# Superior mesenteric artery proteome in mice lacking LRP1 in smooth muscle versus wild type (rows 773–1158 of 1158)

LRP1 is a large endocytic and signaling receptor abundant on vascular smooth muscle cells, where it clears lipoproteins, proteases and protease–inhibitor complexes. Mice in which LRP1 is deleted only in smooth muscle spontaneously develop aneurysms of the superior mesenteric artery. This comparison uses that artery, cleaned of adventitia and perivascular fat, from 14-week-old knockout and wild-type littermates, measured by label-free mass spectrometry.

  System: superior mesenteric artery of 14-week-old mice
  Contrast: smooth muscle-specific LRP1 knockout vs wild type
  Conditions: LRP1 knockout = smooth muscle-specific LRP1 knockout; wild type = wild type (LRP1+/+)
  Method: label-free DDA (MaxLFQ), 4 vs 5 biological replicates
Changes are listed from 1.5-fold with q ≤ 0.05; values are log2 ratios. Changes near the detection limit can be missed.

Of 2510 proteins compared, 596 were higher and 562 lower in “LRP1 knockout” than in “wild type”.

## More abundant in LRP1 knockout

| Gene | Accession | Log2 fold change | Replicates agreeing |
| --- | --- | --- | --- |
| Mprip | P97434 | +1.1 | 4/4 |
| Cmtm3 | Q99LJ5 | +1.1 | 4/4 |
| Gng5 | Q80SZ7 | +1.1 | 4/4 |
| Loxl3 | Q9Z175 | +1.1 | 4/4 |
| Naca | P70670 | +1.1 | 4/4 |
| Rps15 | P62843 | +1.1 | 4/4 |
| Lima1 | Q9ERG0 | +1.1 | 4/4 |
| Alox5ap | P30355 | +1.1 | 4/4 |
| Plod1 | Q9R0E2 | +1.1 | 4/4 |
| Twf2 | Q9Z0P5 | +1.1 | 4/4 |
| Arpc5 | Q9CPW4 | +1.1 | 4/4 |
| Pcbp2 | Q61990 | +1.1 | 4/4 |
| Naga | Q9QWR8 | +1.1 | 4/4 |
| Ubtf | P25976 | +1.1 | 2/2 |
| Manf | Q9CXI5 | +1.1 | 4/4 |
| Rnh1 | Q91VI7 | +1.1 | 4/4 |
| Atp6v0d1 | P51863 | +1.1 | 4/4 |
| Swap70 | Q6A028 | +1.1 | 4/4 |
| Api5 | O35841 | +1.1 | 4/4 |
| Snrpg | P62309 | +1.1 | 4/4 |
| Snx9 | Q91VH2 | +1.1 | 4/4 |
| Rps19 | Q9CZX8 | +1.1 | 4/4 |
| Hmga1 | P17095 | +1.0 | 3/3 |
| Arpc3 | Q9JM76 | +1.0 | 4/4 |
| Dpp7 | Q9ET22 | +1.0 | 4/4 |
| Tgfbi | P82198 | +1.0 | 4/4 |
| Numa1 | E9Q7G0 | +1.0 | 4/4 |
| Dnaja1 | P63037 | +1.0 | 4/4 |
| Dbn1 | Q9QXS6 | +1.0 | 4/4 |
| Emilin1 | Q99K41 | +1.0 | 4/4 |
| Pdlim1 | O70400 | +1.0 | 4/4 |
| Acot7 | Q91V12 | +1.0 | 4/4 |
| Crkl | P47941 | +1.0 | 3/3 |
| Rps17 | P63276 | +1.0 | 4/4 |
| RTRAF | Q9CQE8 | +1.0 | 4/4 |
| Tfg | Q9Z1A1 | +1.0 | 4/4 |
| Pdlim5 | Q8CI51 | +1.0 | 4/4 |
| Erp44 | Q9D1Q6 | +1.0 | 4/4 |
| Sf3a1 | Q8K4Z5 | +1.0 | 4/4 |
| Nes | Q6P5H2 | +1.0 | 4/4 |
| Hspa5 | P20029 | +1.0 | 4/4 |
| Myl12b | Q3THE2 | +1.0 | 4/4 |
| Scp2 | P32020 | +1.0 | 4/4 |
| Dnajb11 | Q99KV1 | +1.0 | 4/4 |
| Rpl22 | P67984 | +1.0 | 4/4 |
| Mydgf | Q9CPT4 | +1.0 | 4/4 |
| Plec | Q9QXS1 | +1.0 | 4/4 |
| Ddx6 | P54823 | +1.0 | 4/4 |
| Bag3 | Q9JLV1 | +1.0 | 4/4 |
| Fth1 | P09528 | +1.0 | 4/4 |
| Capg | P24452 | +1.0 | 4/4 |
| Fhl3 | Q9R059 | +1.0 | 4/4 |
| Cyp1b1 | Q64429 | +1.0 | 4/4 |
| Mbnl2 | Q8C181 | +1.0 | 2/2 |
| Alyref | O08583 | +0.9 | 4/4 |
| Dazap1 | Q9JII5 | +0.9 | 3/3 |
| Txndc5 | Q91W90 | +0.9 | 4/4 |
| Pdia3 | P27773 | +0.9 | 4/4 |
| Htra1 | Q9R118 | +0.9 | 4/4 |
| Clint1 | Q99KN9 | +0.9 | 4/4 |
| Rps28 | P62858 | +0.9 | 4/4 |
| Ppib | P24369 | +0.9 | 4/4 |
| Ctsb | P10605 | +0.9 | 4/4 |
| Gns | Q8BFR4 | +0.9 | 4/4 |
| Fus | P56959 | +0.9 | 4/4 |
| Fkbp9 | Q9Z247 | +0.9 | 4/4 |
| Fkbp2 | P45878 | +0.9 | 4/4 |
| Ppfibp1 | Q8C8U0 | +0.9 | 4/4 |
| Mustn1 | Q99JI1 | +0.9 | 4/4 |
| Rps6 | P62754 | +0.9 | 4/4 |
| Pml | Q60953 | +0.9 | 4/4 |
| Hint1 | P70349 | +0.9 | 3/3 |
| Hsp90b1 | P08113 | +0.9 | 4/4 |
| Cmpk1 | Q9DBP5 | +0.9 | 4/4 |
| Ndufa5 | Q9CPP6 | +0.9 | 4/4 |
| Hnrnpf | Q9Z2X1 | +0.9 | 4/4 |
| Iqgap1 | Q9JKF1 | +0.9 | 4/4 |
| Hspa12a | Q8K0U4 | +0.9 | 3/3 |
| Prdx6 | O08709 | +0.9 | 4/4 |
| Hdlbp | Q8VDJ3 | +0.9 | 4/4 |
| Pdia4 | P08003 | +0.9 | 4/4 |
| Tubb2a | Q7TMM9 | +0.9 | 4/4 |
| Gpx3 | P46412 | +0.9 | 4/4 |
| Fcgrt | Q61559 | +0.9 | 4/4 |
| Naalad2 | Q9CZR2 | +0.9 | 3/3 |
| Pdap1 | Q3UHX2 | +0.9 | 3/3 |
| Hnrnpm | Q9D0E1 | +0.8 | 4/4 |
| Hnrnpk | P61979 | +0.8 | 4/4 |
| Epb41l2 | O70318 | +0.8 | 4/4 |
| Gng12 | Q9DAS9 | +0.8 | 4/4 |
| Ntn4 | Q9JI33 | +0.8 | 4/4 |
| Uqcrh | P99028 | +0.8 | 3/3 |
| Mrc1 | Q61830 | +0.8 | 3/3 |
| Alcam | Q61490 | +0.8 | 4/4 |
| Tubb5 | P99024 | +0.8 | 4/4 |
| Eea1 | Q8BL66 | +0.8 | 4/4 |
| Picalm | Q7M6Y3 | +0.8 | 4/4 |
| Cast | P51125 | +0.8 | 4/4 |
| Myl6 | Q60605 | +0.8 | 4/4 |
| Znf207 | Q9JMD0 | +0.8 | 4/4 |
| Lpp | Q8BFW7 | +0.8 | 4/4 |
| Dab2 | P98078 | +0.8 | 4/4 |
| Rack1 | P68040 | +0.8 | 4/4 |
| Myo1d | Q5SYD0 | +0.8 | 4/4 |
| Podn | Q7TQ62 | +0.8 | 4/4 |
| Zyx | Q62523 | +0.8 | 4/4 |
| Itgam | P05555 | +0.8 | 4/4 |
| Prdx3 | P20108 | +0.8 | 4/4 |
| Eef1a1 | P10126 | +0.8 | 4/4 |
| Stx18 | Q8VDS8 | +0.8 | 2/2 |
| Tpr | F6ZDS4 | +0.8 | 4/4 |
| Camk1 | Q91YS8 | +0.8 | 4/4 |
| Tln2 | Q71LX4 | +0.8 | 4/4 |
| Sar1a | P36536 | +0.8 | 4/4 |
| P4ha1 | Q60715 | +0.8 | 4/4 |
| Cd44 | P15379 | +0.8 | 4/4 |
| Khdrbs1 | Q60749 | +0.8 | 4/4 |
| Fmnl3 | Q6ZPF4 | +0.8 | 4/4 |
| Rpl9 | P51410 | +0.8 | 4/4 |
| Prrc1 | Q3UPH1 | +0.8 | 4/4 |
| Efemp2 | Q9WVJ9 | +0.8 | 4/4 |
| P4hb | P09103 | +0.8 | 4/4 |
| Pdia5 | Q921X9 | +0.8 | 4/4 |
| Dpysl2 | O08553 | +0.8 | 4/4 |
| Ywhah | P68510 | +0.8 | 4/4 |
| Psmd8 | Q9CX56 | +0.8 | 4/4 |
| Naxe | Q8K4Z3 | +0.8 | 4/4 |
| Cbx1 | P83917 | +0.7 | 3/3 |
| Dctn6 | Q9WUB4 | +0.7 | 3/3 |
| Ppa1 | Q9D819 | +0.7 | 4/4 |
| Ybx1 | P62960 | +0.7 | 4/4 |
| Rpl38 | Q9JJI8 | +0.7 | 3/3 |
| Nipsnap3b | Q9CQE1 | +0.7 | 4/4 |
| Nono | Q99K48 | +0.7 | 4/4 |
| Rps24 | P62849 | +0.7 | 4/4 |
| Smarca5 | Q91ZW3 | +0.7 | 4/4 |
| Ap1b1 | O35643 | +0.7 | 4/4 |
| Snrpe | P62305 | +0.7 | 4/4 |
| Trim28 | Q62318 | +0.7 | 4/4 |
| Pcbp1 | P60335 | +0.7 | 4/4 |
| Dguok | Q9QX60 | +0.7 | 4/4 |
| Rpl31 | P62900 | +0.7 | 4/4 |
| Trappc3 | O55013 | +0.7 | 4/4 |
| Hnrnpll | Q921F4 | +0.7 | 4/4 |
| Cd48 | P18181 | +0.7 | 4/4 |
| Rplp0 | P14869 | +0.7 | 4/4 |
| Cox6a1 | P43024 | +0.7 | 3/3 |
| H2-K1 | P01901 | +0.7 | 4/4 |
| Sec31a | Q3UPL0 | +0.7 | 4/4 |
| Sf3b6 | P59708 | +0.7 | 3/3 |
| Arpc5l | Q9D898 | +0.7 | 4/4 |
| Mtx2 | O88441 | +0.7 | 4/4 |
| Idh3a | Q9D6R2 | +0.7 | 4/4 |
| Hook3 | Q8BUK6 | +0.7 | 4/4 |
| Clip1 | Q922J3 | +0.7 | 4/4 |
| Mxra7 | Q9CZH7 | +0.7 | 4/4 |
| Napg | Q9CWZ7 | +0.7 | 4/4 |
| U2af2 | P26369 | +0.7 | 4/4 |
| Usp9x | P70398 | +0.7 | 4/4 |
| Ap3m1 | Q9JKC8 | +0.7 | 4/4 |
| Elavl1 | P70372 | +0.7 | 4/4 |
| Actl6a | Q9Z2N8 | +0.7 | 4/4 |
| Emilin2 | Q8K482 | +0.7 | 4/4 |
| Prdx2 | Q61171 | +0.7 | 4/4 |
| Grb2 | Q60631 | +0.7 | 4/4 |
| Tmed5 | Q9CXE7 | +0.7 | 4/4 |
| Ugdh | O70475 | +0.7 | 4/4 |
| Plekho2 | Q8K124 | +0.7 | 4/4 |
| Pofut1 | Q91ZW2 | +0.7 | 3/3 |
| Rpl24 | Q8BP67 | +0.7 | 4/4 |
| Hnrnph1 | O35737 | +0.7 | 4/4 |
| Dnajc3 | Q91YW3 | +0.7 | 4/4 |
| Plxdc2 | Q9DC11 | +0.7 | 4/4 |
| Nid1 | P10493 | +0.7 | 4/4 |
| Septin8 | Q8CHH9 | +0.7 | 4/4 |
| Mapre1 | Q61166 | +0.7 | 4/4 |
| Tardbp | Q921F2 | +0.7 | 4/4 |
| Rbmxl1 | Q91VM5 | +0.7 | 4/4 |
| Sec24c | G3X972 | +0.7 | 4/4 |
| Uso1 | Q9Z1Z0 | +0.7 | 4/4 |
| Prkcsh | O08795 | +0.7 | 4/4 |
| Parp3 | Q3ULW8 | +0.7 | 4/4 |
| Ddx5 | Q61656 | +0.7 | 4/4 |
| G3bp1 | P97855 | +0.6 | 4/4 |
| Pawr | Q925B0 | +0.6 | 4/4 |
| Tmod3 | Q9JHJ0 | +0.6 | 4/4 |
| Synpo | Q8CC35 | +0.6 | 4/4 |
| Cd14 | P10810 | +0.6 | 4/4 |
| Btf3l4 | Q9CQH7 | +0.6 | 3/3 |
| Ak3 | Q9WTP7 | +0.6 | 4/4 |
| Rhog | P84096 | +0.6 | 4/4 |
| Camk2d | Q6PHZ2 | +0.6 | 4/4 |
| Erlin2 | Q8BFZ9 | +0.6 | 4/4 |
| Bub3 | Q9WVA3 | +0.6 | 4/4 |
| Septin7 | O55131 | +0.6 | 4/4 |
| Ap2b1 | Q9DBG3 | +0.6 | 4/4 |
| Rbm39 | Q8VH51 | +0.6 | 4/4 |
| Cryzl2 | Q3UNZ8 | +0.6 | 4/4 |
| Synj2bp | Q9D6K5 | +0.6 | 4/4 |
| Aimp1 | P31230 | +0.6 | 4/4 |
| Capza2 | P47754 | +0.6 | 4/4 |
| Hnrnpd | Q60668 | +0.6 | 4/4 |
| Rps14 | P62264 | +0.6 | 4/4 |
| Arpc4 | P59999 | +0.6 | 4/4 |
| Egfr | Q01279 | +0.6 | 4/4 |
| Hnrnpul1 | Q8VDM6 | +0.6 | 2/2 |
| Sec24d | Q6NXL1 | +0.6 | 4/4 |
| Rps25 | P62852 | +0.6 | 4/4 |
| Copb1 | Q9JIF7 | +0.6 | 4/4 |
| H1f10 | Q80ZM5 | +0.6 | 4/4 |
| Kpna4 | O35343 | +0.6 | 4/4 |
| Eci1 | P42125 | +0.6 | 4/4 |
| Lmnb1 | P14733 | +0.6 | 4/4 |
| Prdx1 | P35700 | +0.6 | 4/4 |

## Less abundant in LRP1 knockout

| Gene | Accession | Log2 fold change | Replicates agreeing |
| --- | --- | --- | --- |
| Itpr3 | P70227 | -0.9 | 3/3 |
| Gna13 | P27601 | -0.9 | 4/4 |
| Vdac3 | Q60931 | -0.9 | 4/4 |
| Ilk | O55222 | -0.9 | 4/4 |
| Rab5b | P61021 | -0.9 | 4/4 |
| Abhd16a | Q9Z1Q2 | -0.9 | 4/4 |
| Mfap4 | Q9D1H9 | -0.9 | 4/4 |
| Pgrmc2 | Q80UU9 | -0.9 | 4/4 |
| Atp1a2 | Q6PIE5 | -0.9 | 4/4 |
| Praf2 | Q9JIG8 | -0.9 | 3/3 |
| Fermt2 | Q8CIB5 | -0.9 | 4/4 |
| Sdhc | Q9CZB0 | -0.9 | 4/4 |
| Ndufs2 | Q91WD5 | -0.9 | 4/4 |
| Rhot1 | Q8BG51 | -0.9 | 4/4 |
| Cavin2 | Q63918 | -0.9 | 4/4 |
| Cr1l | Q64735 | -0.9 | 4/4 |
| Ugp2 | Q91ZJ5 | -0.9 | 4/4 |
| Entpd2 | O55026 | -0.9 | 3/3 |
| Stk24 | Q99KH8 | -0.9 | 4/4 |
| Acadm | P45952 | -0.9 | 4/4 |
| Atp5f1e | P56382 | -0.9 | 4/4 |
| Cdipt | Q8VDP6 | -0.9 | 4/4 |
| Maoa | Q64133 | -0.9 | 4/4 |
| Dmd | P11531 | -0.9 | 4/4 |
| Pkm | P52480 | -0.9 | 4/4 |
| Me1 | P06801 | -0.8 | 4/4 |
| Tcirg1 | Q9JHF5 | -0.8 | 2/2 |
| Ppp1r12b | Q8BG95 | -0.8 | 4/4 |
| Sap18 | O55128 | -0.8 | 4/4 |
| Acot11 | Q8VHQ9 | -0.8 | 4/4 |
| Niban1 | Q3UW53 | -0.8 | 4/4 |
| Fzd1 | O70421 | -0.8 | 4/4 |
| Nceh1 | Q8BLF1 | -0.8 | 4/4 |
| Rock1 | P70335 | -0.8 | 4/4 |
| Bcap29 | Q61334 | -0.8 | 4/4 |
| Pygb | Q8CI94 | -0.8 | 4/4 |
| Rab18 | P35293 | -0.8 | 4/4 |
| Degs1 | O09005 | -0.8 | 4/4 |
| Nae1 | Q8VBW6 | -0.8 | 2/2 |
| Mgst1 | Q91VS7 | -0.8 | 4/4 |
| Aco2 | Q99KI0 | -0.8 | 4/4 |
| Agl | F8VPN4 | -0.8 | 4/4 |
| Rab21 | P35282 | -0.8 | 4/4 |
| Gnao1 | P18872 | -0.8 | 4/4 |
| Idh3b | Q91VA7 | -0.8 | 4/4 |
| Map2k4 | P47809 | -0.8 | 2/2 |
| Gnb1 | P62874 | -0.8 | 4/4 |
| Idh1 | O88844 | -0.8 | 4/4 |
| Ivd | Q9JHI5 | -0.8 | 4/4 |
| Epn2 | Q8CHU3 | -0.8 | 4/4 |
| Scamp1 | Q8K021 | -0.8 | 4/4 |
| Actn1 | Q7TPR4 | -0.8 | 4/4 |
| Atl2 | Q6PA06 | -0.8 | 3/3 |
| Plin4 | O88492 | -0.8 | 4/4 |
| Gpd2 | Q64521 | -0.8 | 4/4 |
| Agps | Q8C0I1 | -0.8 | 4/4 |
| Canx | P35564 | -0.8 | 4/4 |
| Emc2 | Q9CRD2 | -0.8 | 4/4 |
| Pdlim7 | Q3TJD7 | -0.8 | 4/4 |
| Got2 | P05202 | -0.8 | 4/4 |
| Isyna1 | Q9JHU9 | -0.8 | 4/4 |
| Scarb2 | O35114 | -0.8 | 4/4 |
| Slc2a3 | P32037 | -0.8 | 2/2 |
| Pdcd10 | Q8VE70 | -0.8 | 4/4 |
| Itga7 | Q61738 | -0.8 | 4/4 |
| Tmx4 | Q8C0L0 | -0.8 | 4/4 |
| Ncstn | P57716 | -0.8 | 4/4 |
| Arl8b | Q9CQW2 | -0.8 | 4/4 |
| Ppp2r5e | Q61151 | -0.8 | 4/4 |
| Mtarc2 | Q922Q1 | -0.8 | 4/4 |
| Cs | Q9CZU6 | -0.8 | 4/4 |
| Tfam | P40630 | -0.8 | 3/3 |
| Ppp1r12c | Q3UMT1 | -0.8 | 4/4 |
| Itpr1 | P11881 | -0.8 | 4/4 |
| Mboat7 | Q8CHK3 | -0.8 | 4/4 |
| Aldh2 | P47738 | -0.8 | 4/4 |
| Psmb7 | P70195 | -0.8 | 4/4 |
| Itga9 | B8JK39 | -0.8 | 4/4 |
| Aldh4a1 | Q8CHT0 | -0.8 | 4/4 |
| Cul3 | Q9JLV5 | -0.8 | 3/3 |
| Ndufb5 | Q9CQH3 | -0.7 | 4/4 |
| Gucy1b1 | O54865 | -0.7 | 4/4 |
| Lamp1 | P11438 | -0.7 | 4/4 |
| Nploc4 | P60670 | -0.7 | 4/4 |
| Ncln | Q8VCM8 | -0.7 | 4/4 |
| Lrpprc | Q6PB66 | -0.7 | 4/4 |
| Exoc2 | Q9D4H1 | -0.7 | 2/2 |
| Fam234a | Q8C0Z1 | -0.7 | 4/4 |
| Pdha1 | P35486 | -0.7 | 4/4 |
| Emc3 | Q99KI3 | -0.7 | 3/3 |
| Ralb | Q9JIW9 | -0.7 | 4/4 |
| Slc25a24 | Q8BMD8 | -0.7 | 4/4 |
| Plpp1 | Q61469 | -0.7 | 4/4 |
| Cfl2 | P45591 | -0.7 | 4/4 |
| Hsd17b10 | O08756 | -0.7 | 4/4 |
| Pigs | Q6PD26 | -0.7 | 3/3 |
| Atp13a1 | Q9EPE9 | -0.7 | 3/3 |
| Rexo2 | Q9D8S4 | -0.7 | 3/3 |
| Hadhb | Q99JY0 | -0.7 | 4/4 |
| Iars2 | Q8BIJ6 | -0.7 | 4/4 |
| Lancl1 | O89112 | -0.7 | 2/2 |
| Hk1 | P17710 | -0.7 | 4/4 |
| Tbcb | Q9D1E6 | -0.7 | 4/4 |
| Slc27a4 | Q91VE0 | -0.7 | 3/3 |
| Dock7 | Q8R1A4 | -0.7 | 4/4 |
| Hadh | Q61425 | -0.7 | 4/4 |
| Acad9 | Q8JZN5 | -0.7 | 4/4 |
| Auh | Q9JLZ3 | -0.7 | 4/4 |
| Ndufa13 | Q9ERS2 | -0.7 | 4/4 |
| Acot9 | Q9R0X4 | -0.7 | 4/4 |
| Ebp | P70245 | -0.7 | 4/4 |
| Ergic1 | Q9DC16 | -0.7 | 4/4 |
| Itga3 | Q62470 | -0.7 | 4/4 |
| Emb | P21995 | -0.7 | 4/4 |
| Lancl2 | Q9JJK2 | -0.7 | 2/2 |
| Etfa | Q99LC5 | -0.7 | 4/4 |
| Gulp1 | Q8K2A1 | -0.7 | 4/4 |
| Flna | Q8BTM8 | -0.7 | 4/4 |
| Pdhb | Q9D051 | -0.7 | 4/4 |
| Itgb1 | P09055 | -0.7 | 4/4 |
| Gnb4 | P29387 | -0.7 | 4/4 |
| Dcps | Q9DAR7 | -0.7 | 3/3 |
| Mcu | Q3UMR5 | -0.7 | 4/4 |
| Ppp1r12a | Q9DBR7 | -0.7 | 4/4 |
| Pdlim3 | O70209 | -0.7 | 4/4 |
| Msra | Q9D6Y7 | -0.7 | 2/2 |
| Chmp2a | Q9DB34 | -0.7 | 3/3 |
| Blmh | Q8R016 | -0.7 | 4/4 |
| Irag1 | Q9WUX5 | -0.7 | 4/4 |
| Filip1l | Q6P6L0 | -0.7 | 4/4 |
| Cd82 | P40237 | -0.7 | 4/4 |
| Mmut | P16332 | -0.6 | 4/4 |
| Map1lc3b | Q9CQV6 | -0.6 | 4/4 |
| Apool | Q78IK4 | -0.6 | 4/4 |
| Hsd17b11 | Q9EQ06 | -0.6 | 4/4 |
| Tprg1l | Q9DBS2 | -0.6 | 4/4 |
| Gnb2 | P62880 | -0.6 | 4/4 |
| Agk | Q9ESW4 | -0.6 | 4/4 |
| Cpt1a | P97742 | -0.6 | 4/4 |
| Rtn3 | Q9ES97 | -0.6 | 4/4 |
| Dapk3 | O54784 | -0.6 | 4/4 |
| Ppid | Q9CR16 | -0.6 | 4/4 |
| Atp5po | Q9DB20 | -0.6 | 4/4 |
| Tmed4 | Q8R1V4 | -0.6 | 4/4 |
| Sec62 | Q8BU14 | -0.6 | 4/4 |
| Eif3j2 | Q66JS6 | -0.6 | 4/4 |
| Th | P24529 | -0.6 | 3/3 |
| Strn3 | Q9ERG2 | -0.6 | 4/4 |
| Rab6a | P35279 | -0.6 | 4/4 |
| Ndufb3 | Q9CQZ6 | -0.6 | 4/4 |
| Flnc | Q8VHX6 | -0.6 | 4/4 |
| Idh3g | P70404 | -0.6 | 4/4 |
| Xpo1 | Q6P5F9 | -0.6 | 4/4 |
| Ndufa6 | Q9CQZ5 | -0.6 | 4/4 |
| Pla2g4a | P47713 | -0.6 | 4/4 |
| Pcca | Q91ZA3 | -0.6 | 4/4 |
| Timm44 | O35857 | -0.6 | 4/4 |
| Lrrc47 | Q505F5 | -0.6 | 4/4 |
| Ptp4a2 | O70274 | -0.6 | 4/4 |
| Atp5f1c | Q91VR2 | -0.6 | 4/4 |
| Usp7 | Q6A4J8 | -0.6 | 3/3 |
| Mtx1 | P47802 | -0.6 | 4/4 |
| Sdhb | Q9CQA3 | -0.6 | 4/4 |
| Tmed10 | Q9D1D4 | -0.6 | 4/4 |
| Art3 | Q8R2G4 | -0.6 | 3/3 |
| Fkbp4 | P30416 | -0.6 | 4/4 |
| Psma1 | Q9R1P4 | -0.6 | 4/4 |
| Immt | Q8CAQ8 | -0.6 | 4/4 |
| Lrrc17 | Q9CXD9 | -0.6 | 2/2 |
| Vcl | Q64727 | -0.6 | 4/4 |
| Atp1a3 | Q6PIC6 | -0.6 | 4/4 |
| Ppp1r7 | Q3UM45 | -0.6 | 4/4 |